Title: Myosin heavy chain, fast skeletal muscle (zgc:66156), Danio rerio

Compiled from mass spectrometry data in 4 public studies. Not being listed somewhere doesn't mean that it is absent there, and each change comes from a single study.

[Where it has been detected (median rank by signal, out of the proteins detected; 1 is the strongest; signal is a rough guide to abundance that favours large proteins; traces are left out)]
- larval trunk — #840 of 5700 (1 study)
- atrium — #860 of 5300 (1 study)
- embryo — #870 of 1500 (1 study)
- larva — #3900 of 6000 (1 study)